## Protein composition of decellularized human brain extracellular matrix [1-407 of 1222]

Human brain tissue was decellularized to obtain an extracellular matrix preparation intended as a brain-specific scaffold for growing organoids from induced pluripotent stem cells, in place of the commonly used tumour-derived basement membrane gel. Decellularization removes most cells, but brain matrix is sparse and protein-poor, so such preparations usually keep material from the former cells.

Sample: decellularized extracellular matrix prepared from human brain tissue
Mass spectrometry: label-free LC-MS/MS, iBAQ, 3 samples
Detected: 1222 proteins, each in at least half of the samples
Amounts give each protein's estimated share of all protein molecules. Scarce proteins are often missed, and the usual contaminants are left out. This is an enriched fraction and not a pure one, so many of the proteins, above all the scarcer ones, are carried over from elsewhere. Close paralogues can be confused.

gene	protein_id	share (%)	annotated_in
TUBA1A/TUBA3D/TUBA3C/…	Q71U36	7.9	cytoplasm and cytoskeleton
GFAP	P14136	7.4	cytoplasm
TUBB4A	P04350	6.4	cytoplasm and cytoskeleton
H2AC11/H2AC14/H2AJ/…	P0C0S8	3.8	nucleus and chromosome
TUBB4B	P68371	3.7	cytoplasm and cytoskeleton
CNP	P09543	2.8	membrane and melanosome
PLP1	P60201	2.6	cell membrane and myelin membrane
GAPDH	P04406	2.5	cytoplasm and cytosol
ACTG1	P63261	2.5	cytoplasm and cytoskeleton
TUBB2A	Q13885	1.8	cytoplasm and cytoskeleton
ALDOA	P04075	1.4	cytoplasm and myofibril
H3-3A/H3C1/H3C15/…	P84243	1.2	nucleus and chromosome
GNB1	P62873	1.1	
TUBB8	Q3ZCM7	1.1	cytoplasm and cytoskeleton
PKM	P14618	0.98	cytoplasm and nucleus
H4C1	P62805	0.92	nucleus and chromosome
CAMK2A	Q9UQM7	0.87	synapse and postsynaptic density
H2AC6/H2AC25/H2AC4	Q93077	0.85	nucleus and chromosome
PEBP1	P30086	0.83	cytoplasm
NEFM	P07197	0.81	cytoplasm and cytoskeleton
MBP	P02686	0.78	myelin membrane and nucleus
BGN	P21810	0.75	secreted and extracellular space
CRYAB	P02511	0.73	cytoplasm and nucleus
ENO1	P06733	0.71	cytoplasm and cell membrane
VIM	P08670	0.68	cytoplasm and cytoskeleton
CFL1	P23528	0.64	nucleus and cytoplasm
CD81	P60033	0.56	cell membrane and basolateral cell membrane
TUBA4A	P68366	0.5	cytoplasm and cytoskeleton
CKB	P12277	0.47	cytoplasm and cytosol
COL6A1	P12109	0.47	secreted and extracellular space
DPYSL2	Q16555	0.46	cytoplasm and cytosol
PPIA	P62937	0.46	cytoplasm and secreted
UCHL1	P09936	0.44	cytoplasm and endoplasmic reticulum
MDH2	P40926	0.43	mitochondrion
NEFL	P07196	0.42	cell projection and axon
TUBB	P07437	0.42	cytoplasm and cytoskeleton
EEF1A1/EEF1A1P5	P68104	0.41	cytoplasm and nucleus
GNAO1	P09471	0.39	cell membrane and membrane
SYN1	P17600	0.37	synapse and Golgi
ATP5F1B	P06576	0.36	mitochondrion
TINAGL1	Q9GZM7	0.36	secreted
VAMP2	P63027	0.33	cytoplasmic vesicle and secretory vesicle
ATP1A1	P05023	0.33	cell membrane and basolateral cell membrane
LAMB2	P55268	0.33	secreted and extracellular space
TPM4	P67936	0.33	cytoplasm and cytoskeleton
CD9	P21926	0.33	cell membrane and membrane
GNB2	P62879	0.33	cytoplasm and perinuclear region
H2AX/H2AC1/H2AC21	P16104	0.32	nucleus and chromosome
MYH9	P35579	0.3	cytoplasm and cytoskeleton
ALDOC	P09972	0.3	
INA	Q16352	0.3	
FGB	P02675	0.29	secreted
TPPP	O94811	0.29	Golgi and cytoplasm
MAPRE2	Q15555	0.29	cytoplasm and cytoskeleton
ATP5F1A	P25705	0.28	mitochondrion and cell membrane
NDUFA5	Q16718	0.28	mitochondrion
THY1	P04216	0.27	cell membrane
YWHAE	P62258	0.27	nucleus and cytoplasm
GPI	P06744	0.26	cytoplasm and secreted
UQCRC1	P31930	0.26	mitochondrion
CSRP1	P21291	0.24	nucleus
STXBP1	P61764	0.23	cytoplasm and cytosol
LAMC1	P11047	0.23	secreted and extracellular space
CRIP2	P52943	0.22	
ATP5F1D	P30049	0.22	mitochondrion
YWHAZ	P63104	0.22	cytoplasm and melanosome
MOG	Q16653	0.22	cell membrane
FGG	P02679	0.22	secreted
H2AZ2/H2AZ1	Q71UI9	0.22	nucleus and chromosome
COL6A2	P12110	0.22	secreted and extracellular space
UQCRC2	P22695	0.21	mitochondrion
TUBB3	Q13509	0.21	cytoplasm and cytoskeleton
NSF	P46459	0.21	cytoplasm
AQP4	P55087	0.2	cell membrane and basolateral cell membrane
HSPG2	P98160	0.2	secreted and extracellular space
MYL6	P60660	0.2	
FGA	P02671	0.2	secreted
ACTC1/ACTA1/ACTA2/…	P68032	0.19	cytoplasm and cytoskeleton
CALM3/CALM2/CALM1	P0DP25	0.18	cytoplasm and cytoskeleton
COX5A	P20674	0.18	mitochondrion
CKMT1A	P12532	0.18	mitochondrion
ARF3/ARF1	P61204	0.17	Golgi and cytoplasm
SLC1A2	P43004	0.17	cell membrane
SYN2	Q92777	0.17	synapse
MYL12B/MYL12A	O14950	0.17	
UQCRFS1/UQCRFS1P1	P47985	0.17	mitochondrion
CISD1	Q9NZ45	0.17	mitochondrion
EEF1A2	Q05639	0.16	endoplasmic reticulum
SOD1	P00441	0.16	cytoplasm and nucleus
ACO2	Q99798	0.16	mitochondrion
PHB1	P35232	0.15	mitochondrion and nucleus
ATP5PF	P18859	0.15	mitochondrion
PRDX1	Q06830	0.15	cytoplasm and melanosome
GLUD1/GLUD2	P00367	0.15	mitochondrion and endoplasmic reticulum
DCN	P07585	0.14	secreted and extracellular space
H1-4	P10412	0.14	nucleus and chromosome
ATP1A3	P13637	0.14	cell membrane
PGK1	P00558	0.13	cytoplasm and cytosol
TPM1	P09493	0.13	cytoplasm and cytoskeleton
ALDH6A1	Q02252	0.13	mitochondrion
COL6A3	P12111	0.13	secreted and extracellular space
NID2	Q14112	0.13	secreted and extracellular space
SLC1A3	P43003	0.12	cell membrane
ATP6V1G2	O95670	0.12	melanosome and cytoplasmic vesicle
IDH2	P48735	0.12	mitochondrion
COX7A2	P14406	0.12	mitochondrion
VWA1	Q6PCB0	0.12	secreted and extracellular space
CAMK2B	Q13554	0.12	cytoplasm and cytoskeleton
HSPD1	P10809	0.12	mitochondrion
MT-CO2	P00403	0.12	mitochondrion
SPTAN1	A0A0D9SGF6	0.11	
ARHGDIA	P52565	0.11	cytoplasm
UQCRB	P14927	0.11	mitochondrion
SYT1	P21579	0.11	cytoplasmic vesicle and secretory vesicle membrane
NDUFS1	P28331	0.11	mitochondrion
TUFM	P49411	0.11	mitochondrion
GNG2	P59768	0.11	cell membrane
PACSIN1	Q9BY11	0.1	cytoplasm and cell projection
HSP90AA1	P07900	0.1	nucleus and cytoplasm
ATP1B1	P05026	0.1	cell membrane and apical cell membrane
TKT	P29401	0.1	
ATP5MK	Q96IX5	0.1	mitochondrion
NDUFV1	P49821	0.1	mitochondrion
SEPTIN7	Q16181	0.1	cytoplasm and chromosome
SPTBN1	Q01082	0.099	cytoplasm and cytoskeleton
TPM3	A0A087WWU8	0.098	
ARL8B	Q9NVJ2	0.097	late endosome membrane and lysosome
LDHA	P00338	0.097	cytoplasm
GNG3	P63215	0.096	cell membrane
SLC25A22	Q9H936	0.096	mitochondrion
ATP5PO	P48047	0.095	mitochondrion
HSPA12A	O43301	0.093	cytoplasm and nucleus
ANXA6	P08133	0.093	cytoplasm and melanosome
LANCL1	O43813	0.091	cytoplasm and cell membrane
CLTC	Q00610	0.091	cytoplasmic vesicle membrane and membrane
YWHAG	P61981	0.091	cytoplasm and cytosol
GDI1	P31150	0.091	cytoplasm and Golgi
UBE2L3	P68036	0.09	nucleus and cytoplasm
YWHAH	Q04917	0.09	
COX5B	P10606	0.089	mitochondrion
MYH11	P35749	0.088	melanosome
AGRN	O00468	0.088	secreted and extracellular space
CBR1	P16152	0.084	cytoplasm
NIPSNAP1	Q9BPW8	0.084	mitochondrion
NDRG2	Q9UN36	0.084	cytoplasm and perinuclear region
DCLK1	O15075	0.083	
MDH1	P40925	0.082	cytoplasm and cytosol
ACTB	A0A2R8YEA7	0.082	
LETM1	O95202	0.082	mitochondrion
CYCS	P99999	0.081	mitochondrion
DNAJC5	Q9H3Z4	0.081	cytoplasm and cytosol
CLU	P10909	0.081	secreted and cytoplasm
ATP5ME	P56385	0.08	mitochondrion
NDUFB9	Q9Y6M9	0.08	mitochondrion
GOT2	P00505	0.079	mitochondrion and cell membrane
H2BC3/H2BC21/H2BC17/…	P33778	0.079	nucleus and chromosome
MACROH2A1	O75367	0.075	nucleus and chromosome
LMNA	P02545	0.075	nucleus and nucleoplasm
GPM6A	P51674	0.075	cell membrane and cell projection
CYC1	P08574	0.075	mitochondrion
SNAP25	P60880	0.075	cytoplasm and perinuclear region
TGM2	P21980	0.074	cytoplasm and cytosol
ATP6V0D1	P61421	0.074	membrane and lysosome
HK1	P19367	0.074	mitochondrion and cytoplasm
ATP2B4	P23634	0.074	cell membrane and cell projection
LAMA2	P24043	0.072	secreted and extracellular space
ATP1A2	P50993	0.072	membrane and cell membrane
EPB41L3	Q9Y2J2	0.069	cytoplasm and cytoskeleton
ATP5MG	O75964	0.069	mitochondrion
RPL27	P61353	0.068	cytoplasm and cytosol
TUBA1B	P68363	0.068	cytoplasm and cytoskeleton
CAMKV	Q8NCB2	0.068	cell membrane and cytoplasmic vesicle membrane
DNM1	A0A0D9SFB1	0.068	
GNAI2	P04899	0.067	cytoplasm and cytoskeleton
HNRNPA3	P51991	0.067	nucleus
ATP2A2	P16615	0.067	endoplasmic reticulum and sarcoplasmic reticulum membrane
CAMK2G	Q5SWX3	0.065	
PGAM1	P18669	0.065	
COL14A1	Q05707	0.064	secreted and extracellular space
NID1	P14543	0.064	secreted and extracellular space
CSNK2A1/CSNK2A3	P68400	0.064	nucleus
STX1A	Q16623	0.063	cytoplasmic vesicle and secretory vesicle
CD47	Q08722	0.063	cell membrane
KRAS/HRAS/NRAS	P01116	0.062	cell membrane and endomembrane system
RPS14	P62263	0.062	cytoplasm and nucleus
ATP5PB	P24539	0.062	mitochondrion
HNRNPK	P61978	0.061	cytoplasm and nucleus
ATP5PD	O75947	0.061	mitochondrion
LAMA5	O15230	0.061	secreted and extracellular space
CS	O75390	0.06	mitochondrion
HSPB1	P04792	0.06	cytoplasm and nucleus
IGSF8	Q969P0	0.06	cell membrane
NDUFB4	O95168	0.06	mitochondrion
STX1B	P61266	0.059	membrane and nucleus
HADHA	P40939	0.059	mitochondrion
TPI1	P60174	0.059	cytoplasm
HSPA8	P11142	0.059	cytoplasm and melanosome
SLC3A2	P08195	0.058	apical cell membrane and cell membrane
SLC25A5	P05141	0.058	mitochondrion and membrane
GSN	P06396	0.058	cytoplasm and cytoskeleton
MYL9	P24844	0.057	cytoplasm and cytoskeleton
HBD	P02042	0.057	
ARF6	P62330	0.056	cytoplasm and cytosol
ATP6V1A	P38606	0.056	cytoplasm and cytosol
RAC1/RAC3/RAC2	P63000	0.056	cell membrane and melanosome
AP2A2	O94973	0.056	cell membrane and membrane
ANP32A	P39687	0.054	nucleus and cytoplasm
PPP2R1A	P30153	0.054	cytoplasm and nucleus
ATP6V1E1	P36543	0.053	apical cell membrane and cytoplasmic vesicle
MGST3	O14880	0.053	mitochondrion
SFXN1	Q9H9B4	0.053	mitochondrion
ALB	P02768	0.053	secreted
SH3GL2	Q99962	0.053	cytoplasm and membrane
UQCR10	Q9UDW1	0.053	mitochondrion
IMMT	Q16891	0.052	mitochondrion
MTPN	P58546	0.051	cytoplasm and nucleus
COX6B1	P14854	0.051	mitochondrion
FKBP1A	P62942	0.051	cytoplasm and cytosol
YWHAB	P31946	0.05	cytoplasm and melanosome
GAP43	P17677	0.05	cell membrane and cell projection
PRDX6	P30041	0.05	cytoplasm and lysosome
CRMP1	Q14194	0.049	cytoplasm and cytoskeleton
MAP1B	P46821	0.049	cytoplasm and cytoskeleton
MYH10	P35580	0.049	cell projection and lamellipodium
RPLP2	P05387	0.049	
PURA	Q00577	0.048	nucleus
IGHG1	P01857	0.048	secreted and cell membrane
SLC25A4	P12235	0.048	mitochondrion and membrane
LGALS1	P09382	0.048	secreted and extracellular space
PRDX5	P30044	0.048	mitochondrion and cytoplasm
SLC4A1	P02730	0.047	cell membrane and basolateral cell membrane
SIRT2	Q8IXJ6	0.047	nucleus and cytoplasm
TAGLN3	Q9UI15	0.047	
PEA15	Q15121	0.047	cytoplasm
PHB2	Q99623	0.046	mitochondrion and cytoplasm
BASP1	P80723	0.046	cell membrane and cell projection
PRDX2	P32119	0.046	cytoplasm
TPPP3	Q9BW30	0.046	cytoplasm and cytoskeleton
NDUFA8	P51970	0.046	mitochondrion
PDHA1	P08559	0.046	mitochondrion
PFKM	P08237	0.046	cytoplasm
SEPTIN8	Q92599	0.046	cytoplasm and cytoskeleton
CYB5R3	P00387	0.046	endoplasmic reticulum and mitochondrion
PRKCG	P05129	0.045	cytoplasm and perinuclear region
ATP2B2	Q01814	0.045	cell membrane and synapse
CSNK2B	P67870	0.045	nucleus
HNRNPU	Q00839	0.044	nucleus and chromosome
COX7A2L	O14548	0.044	mitochondrion
RPSA	P08865	0.043	cell membrane and cytoplasm
MAOB	P27338	0.043	mitochondrion
NDUFS2	O75306	0.043	mitochondrion
SUCLA2	Q9P2R7	0.042	mitochondrion
FXYD6	Q9H0Q3	0.042	cell membrane
PFN1	P07737	0.041	cytoplasm and cytoskeleton
DLG4	P78352	0.041	cell membrane and postsynaptic density
PRELP	P51888	0.041	secreted and extracellular space
NEDD8	Q15843	0.041	nucleus
ATP6V0A1	Q93050	0.041	cytoplasmic vesicle and clathrin-coated vesicle membrane
RPL9	P32969	0.041	cytoplasm
CST3	P01034	0.041	secreted
AP2B1	P63010	0.04	cell membrane and membrane
OGN	P20774	0.04	secreted and extracellular space
COMMD9	Q9P000	0.04	nucleus and cytoplasmic vesicle
CAMK2D	E9PBG7	0.04	
S100B	P04271	0.04	cytoplasm and nucleus
GSTP1	P09211	0.039	cytoplasm and mitochondrion
ATP6V1B2	P21281	0.039	apical cell membrane and melanosome
ATP2B1	P20020	0.039	cell membrane and basolateral cell membrane
TNR	Q92752	0.039	secreted and extracellular space
HSD17B10	Q99714	0.039	mitochondrion
MAP1LC3A	Q9H492	0.039	cytoplasmic vesicle and autophagosome membrane
DECR1	E5RJD2	0.039	
NDUFS3	O75489	0.039	mitochondrion
SNCA	P37840	0.039	cytoplasm and membrane
CDC42	P60953	0.038	cell membrane and cytoplasm
CAVIN1	Q6NZI2	0.038	membrane and caveola
ENO2	P09104	0.038	cytoplasm and cell membrane
MAPRE3	Q9UPY8	0.038	cytoplasm and cytoskeleton
NDUFA10	O95299	0.037	mitochondrion
SLC2A1	P11166	0.037	cell membrane and melanosome
SLC25A12	O75746	0.037	mitochondrion
IDH3A	P50213	0.037	mitochondrion
HSP90AB1	P08238	0.037	cytoplasm and melanosome
COL4A2	P08572	0.036	secreted and extracellular space
HMGB1	P09429	0.036	nucleus and chromosome
NEFH	P12036	0.036	cytoplasm and cytoskeleton
TGFBI	Q15582	0.036	secreted and extracellular space
FABP7	O15540	0.035	cytoplasm
CNTN1	Q12860	0.035	cell membrane
SLC25A6	P12236	0.035	mitochondrion and membrane
MAPRE1	Q15691	0.035	cytoplasm and cytoskeleton
UBXN6	Q9BZV1	0.035	cytoplasm and cytosol
NDUFS6	O75380	0.034	mitochondrion
SFXN3	Q9BWM7	0.034	mitochondrion
ATP1B2	P14415	0.034	cell membrane
GDAP1	Q8TB36	0.034	mitochondrion and cytoplasm
ECHS1	P30084	0.034	mitochondrion
GNAQ	P50148	0.034	cell membrane and Golgi
BANF1	O75531	0.034	nucleus and chromosome
IDH3G	P51553	0.033	mitochondrion
COL12A1	Q99715	0.033	secreted and extracellular space
VCP	P55072	0.033	cytoplasm and cytosol
CTNNA2	P26232	0.033	cell membrane and cytoplasm
PCMT1	P22061	0.033	cytoplasm and cytosol
SEPTIN11	Q9NVA2	0.033	cytoplasm and cytoskeleton
UFM1	P61960	0.033	nucleus and cytoplasm
MAPK1	P28482	0.033	cytoplasm and cytoskeleton
RPL7A	P62424	0.032	cytoplasm
GNG4	P50150	0.032	cell membrane
CACYBP	Q9HB71	0.032	nucleus and cytoplasm
CTNNB1	P35222	0.032	cytoplasm and nucleus
PLEC	Q15149	0.032	cytoplasm and cytoskeleton
NNT	Q13423	0.032	mitochondrion
COX4I1	P13073	0.031	mitochondrion
ARF5	P84085	0.031	Golgi and cytoplasm
SNCB	Q16143	0.031	cytoplasm
GLUL	P15104	0.03	cytoplasm and cytosol
NDUFA12	Q9UI09	0.03	mitochondrion
ATP6V1F	Q16864	0.03	cytoplasmic vesicle and secretory vesicle
OGDH	Q02218	0.03	mitochondrion and nucleus
ANXA2/ANXA2P2	P07355	0.03	secreted and extracellular space
ATP5MF	P56134	0.03	mitochondrion
NDUFA9	Q16795	0.029	mitochondrion
SLC25A3	Q00325	0.029	mitochondrion
HEPACAM	Q14CZ8	0.029	cytoplasm and cell membrane
CA2	P00918	0.029	cytoplasm and cell membrane
ALDH7A1	P49419	0.029	cytoplasm and cytosol
SRSF3	P84103	0.029	nucleus and cytoplasm
PDHB	P11177	0.029	mitochondrion
NME2/NME1	P22392	0.029	cytoplasm and cell projection
EPB41L1	Q9H4G0	0.028	cytoplasm and cytoskeleton
SFXN5	Q8TD22	0.028	mitochondrion
CNRIP1	Q96F85	0.028	
SAR1A	Q9NR31	0.028	endoplasmic reticulum and Golgi
RAB3A	P20336	0.028	cytoplasm and cytosol
ACTR3	P61158	0.028	cytoplasm and cytoskeleton
COX6C	P09669	0.028	mitochondrion
OMG	P23515	0.028	cell membrane
RPL17	P18621	0.028	cytoplasm
BSG	P35613	0.027	melanosome and cell membrane
LAMC3	Q9Y6N6	0.027	secreted and extracellular space
AK5	Q9Y6K8	0.027	cytoplasm
RPS27A/UBC/UBB	P62979	0.027	cytoplasm and nucleus
SDHA	P31040	0.027	mitochondrion
PIN1	Q13526	0.027	nucleus and cytoplasm
ACTN1	P12814	0.027	cytoplasm and cytoskeleton
NDUFV2	P19404	0.027	mitochondrion
CRYM	Q14894	0.027	cytoplasm
HNRNPH1	P31943	0.027	nucleus and nucleoplasm
SNAP91	O60641	0.026	cell membrane and membrane
NDUFB10	O96000	0.026	mitochondrion
RPS5	P46782	0.026	cytoplasm and nucleus
QDPR	P09417	0.026	
RPS17	P08708	0.026	cytoplasm and nucleus
HADHB	P55084	0.026	mitochondrion and endoplasmic reticulum
NFASC	O94856	0.026	cell membrane and cell junction
NDUFB5	O43674	0.026	mitochondrion
NAPB	Q9H115	0.026	membrane
RHOG	P84095	0.025	cell membrane
ARL6IP5	O75915	0.025	endoplasmic reticulum and cell membrane
PRDX3	P30048	0.025	mitochondrion and cytoplasm
SEPTIN5	Q99719	0.024	cytoplasm and cytoskeleton
ANK2	Q01484	0.024	cytoplasm and cytoskeleton
NCAM1	P13591	0.024	cell membrane and secreted
MAP2K4	P45985	0.024	cytoplasm and nucleus
NAP1L1	P55209	0.024	nucleus and melanosome
GNAZ	P19086	0.024	membrane
RPH3A	Q9Y2J0	0.024	cytoplasmic vesicle and secretory vesicle
DYNC1H1	Q14204	0.024	cytoplasm and cytoskeleton
GNAI1	P63096	0.023	nucleus and cytoplasm
PHYHIP	Q92561	0.023	
DPYSL5	Q9BPU6	0.023	cytoplasm
RPL12	P30050	0.023	cytoplasm
FSCN1	Q16658	0.023	cytoplasm and cytosol
ARPC1A	Q92747	0.023	cytoplasm and cytoskeleton
PPP1CB	P62140	0.022	cytoplasm and nucleus
PON2	Q15165	0.022	membrane
MAOA	P21397	0.022	mitochondrion
CALR	P27797	0.022	endoplasmic reticulum and cytoplasm
RAN	P62826	0.022	nucleus and cytoplasm
LAMA4	Q16363	0.022	secreted and extracellular space
DLD	P09622	0.022	mitochondrion and nucleus
DSTN	P60981	0.022	
SEPTIN2	Q15019	0.022	cytoplasm and cytoskeleton
RIDA	P52758	0.022	cytoplasm and nucleus
ARL8A	Q96BM9	0.022	late endosome membrane and lysosome
OPA1	O60313	0.022	mitochondrion
FLOT2	Q14254	0.021	cell membrane and membrane
PGD	P52209	0.021	cytoplasm
PCBP1	Q15365	0.021	nucleus and cytoplasm
SOD2	P04179	0.021	mitochondrion
DLAT	P10515	0.021	mitochondrion
KCNAB2	Q13303	0.021	cytoplasm and membrane
RAB7A	P51149	0.021	cytoplasmic vesicle and phagosome membrane
NDRG4	Q9ULP0	0.021	cytoplasm and cytosol
OXCT1	P55809	0.021	mitochondrion
BLVRB	P30043	0.021	cytoplasm
PHGDH	O43175	0.021	
POSTN	Q15063	0.021	Golgi and secreted
FARSA	Q9Y285	0.021	cytoplasm
COL18A1	P39060	0.021	secreted and extracellular space
PPP2CA/PPP2CB	P67775	0.02	cytoplasm and nucleus
FHL1	Q13642	0.02	cytoplasm and nucleus
AP2A1	O95782	0.02	cell membrane and membrane
MFAP4	P55083	0.02	secreted and extracellular space
GMFB	P60983	0.02	
MAPT	I3L170	0.02	

The most abundant proteins are cellular remnants rather than classic matrix: tubulins, the astrocyte filament GFAP, the myelin proteins PLP1, CNP and MBP, neurofilaments and histones. Matrix components such as biglycan, collagen VI, laminin beta-2 and TINAGL1 are present at lower levels.